## Sus scrofa IQGAP3, IQ motif containing GTPase activating protein 3 [A0A287AJJ6]

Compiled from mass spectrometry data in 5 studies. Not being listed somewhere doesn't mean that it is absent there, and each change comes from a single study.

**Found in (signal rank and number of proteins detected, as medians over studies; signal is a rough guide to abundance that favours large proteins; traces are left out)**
- stomach pylorus  rank 280 of 3000 (1 study)
- proximal colon  rank 400 of 3500 (1 study)
- anterior pituitary cells  rank 670 of 6400 (1 study)
- jejunum  rank 910 of 3500 (1 study)
- distal colon  rank 1200 of 3200 (1 study)
- cecum  rank 1500 of 3500 (1 study)
- granulosa cells  rank 2300 of 3700 (2 studies, 1800 to 2700)
- pancreatic ductal organoids  rank 4300 of 8300 (1 study)